# Human plasma proteins captured by oxidized versus native PAPC liposomes (CHAPS eluate)

Oxidized phospholipids such as OxPAPC, which is derived from arachidonoyl phosphatidylcholine, are toxic and pro-inflammatory, and plasma proteins can bind them and neutralize them. Biotinylated liposomes made with OxPAPC or unoxidized PAPC were incubated with pooled human EDTA plasma and pulled down on streptavidin beads. The bound proteins were eluted sequentially with urea, CHAPS and SDS. This comparison covers the second, detergent (CHAPS) fraction.

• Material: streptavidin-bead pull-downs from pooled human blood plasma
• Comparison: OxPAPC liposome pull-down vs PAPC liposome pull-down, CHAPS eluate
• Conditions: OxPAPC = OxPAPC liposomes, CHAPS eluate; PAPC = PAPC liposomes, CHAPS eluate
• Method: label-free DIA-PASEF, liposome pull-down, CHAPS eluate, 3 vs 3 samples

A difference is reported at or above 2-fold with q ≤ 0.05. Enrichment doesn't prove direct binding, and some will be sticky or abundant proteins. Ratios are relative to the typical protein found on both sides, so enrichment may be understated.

Of 421 proteins compared, 38 were enriched.

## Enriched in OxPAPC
gene_name,protein_id,description,factor
PTGDS,P41222,Prostaglandin-H2 D-isomerase,4.5×
IGKV1-5,P01602,Immunoglobulin kappa variable 1-5,3.4×
SERPINC1,P01008,Antithrombin-III,3.4×
LYPLA1,O75608,Acyl-protein thioesterase 1,3.4×
THBS4,P35443,Thrombospondin-4,3.4×
LGALS1,P09382,Galectin-1,3.3×
CPB2,Q96IY4,Carboxypeptidase B2,3.2×
SERPINA3,P01011,Alpha-1-antichymotrypsin,2.9×
IGKV1-27,A0A075B6S5,Immunoglobulin kappa variable 1-27,2.8×
IGHV3-73,A0A0B4J1V6,Immunoglobulin heavy variable 3-73,2.8×
SAA1/SAA2,P0DJI8,Serum amyloid A-1 protein,2.7×
AGT,P01019,Angiotensinogen,2.7×
DEFA1/DEFA3,P59665,Neutrophil defensin 1,2.7×
FABP1,P07148,"Fatty acid-binding protein, liver",2.6×
SHBG,P04278,Sex hormone-binding globulin,2.6×
FCN3,O75636,Ficolin-3,2.5×
MMRN2,Q9H8L6,Multimerin-2,2.5×
TTR,P02766,Transthyretin,2.5×
IGKV3D-20/IGKV3-20,A0A0C4DH25,Immunoglobulin kappa variable 3D-20,2.4×
SERPINF2,P08697,Alpha-2-antiplasmin,2.4×
TGFBI,Q15582,Transforming growth factor-beta-induced protein ig-h3,2.3×
SELENOP,P49908,Selenoprotein P,2.3×
LUM,P51884,Lumican,2.3×
IGKV1-39/IGKV1D-39,P01597,Immunoglobulin kappa variable 1-39,2.3×
IGHV5-51,A0A0C4DH38,Immunoglobulin heavy variable 5-51,2.3×
APOH,P02749,Beta-2-glycoprotein 1,2.3×
SERPINA10,Q9UK55,Protein Z-dependent protease inhibitor,2.3×
HPR,P00739,Haptoglobin-related protein,2.2×
SPARCL1,Q14515,SPARC-like protein 1,2.2×
SERPINA11,Q86U17,Serpin A11,2.1×
IGLV3-9,A0A075B6K5,Immunoglobulin lambda variable 3-9,2.1×
HSP90B1,P14625,Endoplasmin,2.1×
GPLD1,P80108,Phosphatidylinositol-glycan-specific phospholipase D,2.1×
LBP,P18428,Lipopolysaccharide-binding protein,2.1×
ADGRG6,Q86SQ4,Adhesion G-protein coupled receptor G6,2.1×
ITIH2,P19823,Inter-alpha-trypsin inhibitor heavy chain H2,2.1×
DBH,P09172,Dopamine beta-hydroxylase,2×
SERPINA1,P01009,Alpha-1-antitrypsin,2×

Several serine protease inhibitors are enriched on OxPAPC: antithrombin-III, alpha-1-antichymotrypsin, alpha-2-antiplasmin and protein Z-dependent protease inhibitor. Immunoglobulin kappa and heavy-chain variable regions also appear, consistent with natural antibodies that recognize oxidation epitopes. A few normally intracellular proteins, such as galectin-1, acyl-protein thioesterase 1 and endoplasmin, probably come from cells or platelets present in the plasma. The three replicates are repeat pull-downs from one plasma pool, not samples from separate donors.